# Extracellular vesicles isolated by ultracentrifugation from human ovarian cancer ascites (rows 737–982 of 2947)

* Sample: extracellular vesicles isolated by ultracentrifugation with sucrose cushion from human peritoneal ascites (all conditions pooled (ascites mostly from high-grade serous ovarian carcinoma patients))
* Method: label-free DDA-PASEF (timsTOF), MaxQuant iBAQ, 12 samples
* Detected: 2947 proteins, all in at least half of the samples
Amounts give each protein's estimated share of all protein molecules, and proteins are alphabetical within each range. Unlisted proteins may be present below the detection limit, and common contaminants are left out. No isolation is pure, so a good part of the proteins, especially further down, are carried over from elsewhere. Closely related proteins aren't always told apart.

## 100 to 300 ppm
gene,usual_location
ATP6V1A,cytoplasm and cytosol
C4A,secreted and synapse
LST1,membrane and Golgi
SH3BGRL3,cytoplasm and cytosol

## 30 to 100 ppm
gene_name,usual_location
ABCF1,cytoplasm and nucleus
ACTR1A,cytoplasm and cytoskeleton
ADPGK,secreted
AFM,secreted
AGTRAP,endoplasmic reticulum and Golgi
AIDA,
AKR1B1,cytoplasm
ALDH16A1,
ALDH1A3,cytoplasm
ALG2,endoplasmic reticulum
ALPP,cell membrane
ANO6,cell membrane
ANXA13,apical cell membrane and cell membrane
AP2S1,cell membrane and membrane
APH1A,endoplasmic reticulum and Golgi
APOC3,secreted
APOC4,secreted
APRT,cytoplasm
ARL6IP1,endomembrane system and endoplasmic reticulum
ARPC5,cytoplasm and cytoskeleton
ATIC,cytoplasm and cytosol
ATP5PB,mitochondrion
ATP6V0D1,membrane and lysosome
BCAP29,endoplasmic reticulum
CA2,cytoplasm and cell membrane
CACNA2D1,membrane and cell membrane
CAVIN1,membrane and caveola
CBR1,cytoplasm
CCDC47,endoplasmic reticulum and rough endoplasmic reticulum membrane
CCNY,cell membrane and nucleus
CCT4,cytoplasm and melanosome
CCT5,cytoplasm and cytoskeleton
CCT6A,cytoplasm
CCT7,cytoplasm
CD109,cell membrane
CD247,cell membrane
CD302,membrane and cell projection
CD3E,cell membrane
CD48,cell membrane and membrane raft
CD74,cell membrane and endoplasmic reticulum
CDC37,cytoplasm
CFP,secreted
CHMP4B,cytoplasm and cytosol
CIB1,membrane and cell membrane
CISD2,endoplasmic reticulum and mitochondrion
CLIC2,cytoplasm and membrane
CNPY2,endoplasmic reticulum
COL6A1,secreted and extracellular space
COPB2,cytoplasm and cytosol
COPE,cytoplasm and Golgi
COPZ1,cytoplasm and Golgi
CPNE2,cytoplasm and nucleus
CSNK2B,nucleus
CSTB,cytoplasm and nucleus
CTSD,lysosome and melanosome
CUTA,
CXADR,cell membrane and basolateral cell membrane
CYCS,mitochondrion
DERA,cytoplasm and cytoplasmic granule
DNAJB11,endoplasmic reticulum
DNPEP,cytoplasm
DPYSL3,cytoplasm and cell projection
EBP,endoplasmic reticulum and nucleus
EEF1G,
ELANE,cytoplasmic vesicle and phagosome
EPB41L3,cytoplasm and cytoskeleton
ERO1A,endoplasmic reticulum and Golgi
EVA1B,membrane
EVI2B,membrane
F10,secreted
FAM3C,secreted and cytoplasmic vesicle
FAS,cell membrane and membrane raft
FBP1,
FCGR1A,cell membrane
FCN1,secreted and cell membrane
FHL1,cytoplasm and nucleus
G6PD,cytoplasm and cytosol
GALNT1,Golgi and secreted
GBP1,cytoplasmic vesicle membrane and Golgi
GDI1,cytoplasm and Golgi
GIPC1,cytoplasm and membrane
GMFB,
GNAI1,nucleus and cytoplasm
GOSR2,Golgi and endoplasmic reticulum
GPR156,cell membrane
GPRC5B,cell membrane and cytoplasmic vesicle membrane
GRB2,nucleus and cytoplasm
H2AX,nucleus and chromosome
HBE1,
HBG1,
HEBP1,cytoplasm
HLA-DPB1,cell membrane and endoplasmic reticulum
HM13,endoplasmic reticulum and membrane
HMOX2,microsome membrane and endoplasmic reticulum
HPCAL1/HPCA,membrane
HPRT1,cytoplasm
HS2ST1,Golgi
HSD17B11,endoplasmic reticulum and lipid droplet
IGHV1-18,secreted and cell membrane
IGHV3-23,secreted and cell membrane
IGHV3-38,secreted and cell membrane
IGHV3-49,secreted and cell membrane
IGKV1-12/IGKV1D-12,secreted and cell membrane
IGKV1-27,secreted and cell membrane
IGLC7,secreted and cell membrane
IGLV3-1,secreted and cell membrane
ILK,cell junction and focal adhesion
IPO5,cytoplasm and nucleus
ISG15,cytoplasm and secreted
ITGB5,cell membrane
ITM2B,Golgi and cell membrane
JAGN1,endoplasmic reticulum
KDSR,endoplasmic reticulum
KRT7,cytoplasm
LAMTOR3,late endosome membrane
LCK,cell membrane and cytoplasm
LIN7C/LIN7A,cell membrane and basolateral cell membrane
LRRC25,membrane and cytoplasm
LTA4H,cytoplasm
MAOB,mitochondrion
MAPK1,cytoplasm and cytoskeleton
MBOAT7,endoplasmic reticulum
MCTS1/MCTS2,cytoplasm
MDH2,mitochondrion
MGST3,mitochondrion
MOGS,endoplasmic reticulum
MRC2,membrane
MSLN,cell membrane and Golgi
MT2A/MT1X/MT1G,
MTCH2,mitochondrion
MYO1D,cytoplasm and perikaryon
MYO1G,cell membrane and cell projection
NAGK,
NCEH1,cell membrane and microsome
NCKAP1,cell membrane and cell projection
NCLN,endoplasmic reticulum
NCSTN,membrane and cytoplasmic vesicle membrane
NHERF2,endomembrane system and nucleus
NPEPPS,cytoplasm and cytosol
OSTF1,cytoplasm
PARP4,cytoplasm and nucleus
PCBP1,nucleus and cytoplasm
PDGFRB,cell membrane and cytoplasmic vesicle
PERP,cell junction and desmosome
PFKL,cytoplasm
PFKP,cytoplasm
PGLS,cytoplasm
PGLYRP2,secreted and membrane
PGM1,cytoplasm
PHB1,mitochondrion and nucleus
PIGR,cell membrane and secreted
PLCD1,
PLEK,
PNP,cytoplasm
POR,endoplasmic reticulum
PPP1CA,cytoplasm and nucleus
PPP2CA/PPP2CB,cytoplasm and nucleus
PRKAR2A,cytoplasm and cell membrane
PSMA3,cytoplasm and nucleus
PSMA4,cytoplasm and nucleus
PSMB2,cytoplasm and nucleus
PSMB8,cytoplasm and nucleus
PTGS1,microsome membrane and endoplasmic reticulum
PTK7,membrane and cell junction
PTPRA,cell membrane and cell junction
PTPRJ,cell membrane and cell projection
PTRH2,mitochondrion
PYCARD,cytoplasm and inflammasome
PZP,secreted
RAB13,cell membrane and cytoplasmic vesicle membrane
RAB18,endoplasmic reticulum and Golgi
RAB6B,Golgi and endoplasmic reticulum
RACK1,cell membrane and cytoplasm
RANBP1,
RBP1,cytoplasm and lipid droplet
RGS19,membrane
RHAG,membrane
RHCE/RHD,membrane
RHOB,late endosome membrane and cell membrane
RPL10A,cytoplasm
RPL14,cytoplasm
RPL28,cytoplasm
RPS14,cytoplasm and nucleus
RPS15,cytoplasm
RPS16,cytoplasm and nucleus
RPS7,cytoplasm and cytoskeleton
RPS8,cytoplasm and membrane
RTN3,endoplasmic reticulum and Golgi
RUVBL1,nucleus and nucleoplasm
SCCPDH,
SEC13,cytoplasmic vesicle and copii-coated vesicle membrane
SEC23A,cytoplasmic vesicle and copii-coated vesicle membrane
SEC61G,endoplasmic reticulum
SEC62,endoplasmic reticulum
SERPINA6,secreted
SERPINB2,cytoplasm and secreted
SERPINB6,cytoplasm
SERPINF1,secreted and melanosome
SF3A1,nucleus
SFN,cytoplasm and nucleus
SLC11A2,early endosome membrane and apical cell membrane
SLC25A11,mitochondrion
SLC25A3,mitochondrion
SLC25A6,mitochondrion and membrane
SLC28A3,cell membrane and endoplasmic reticulum
SLC30A1,cell membrane and basolateral cell membrane
SLC35F6,mitochondrion and lysosome
SLC39A14,cell membrane and apical cell membrane
SPINT2,cell membrane and cytoplasm
ST13/ST13P4/ST13P5,cytoplasm
STING1,endoplasmic reticulum and cytoplasm
STT3A,endoplasmic reticulum
STT3B,endoplasmic reticulum
STX11,membrane and Golgi
STX3,apical cell membrane and nucleus
TAP2,endoplasmic reticulum
TBXAS1,endoplasmic reticulum
TCP1,cytoplasm and cytosol
TFG,endoplasmic reticulum
TIMP1,secreted
TM9SF3,membrane
TMED3,endoplasmic reticulum and Golgi
TNFAIP2,
TOR1AIP2,endoplasmic reticulum and nucleus
TP53BP1,nucleus and chromosome
TSG101,cytoplasm and early endosome membrane
TSPAN14,cell membrane
TUBB8/TUBB8B,cytoplasm and cytoskeleton
TWF2,cytoplasm and cytoskeleton
UBE2D3/UBE2D2,cell membrane and endosome membrane
UGDH,
UQCRC2,mitochondrion
VCAM1,cell membrane and secreted
VDAC3,mitochondrion and membrane
VPS28,cell membrane and late endosome membrane
VWF,secreted and extracellular space
WASF2,cytoplasm and cytoskeleton
XRCC5,nucleus and nucleolus
XRCC6,nucleus and chromosome
YES1,cell membrane and cytoplasm
YIF1A,endoplasmic reticulum and Golgi
ZMPSTE24,endoplasmic reticulum and nucleus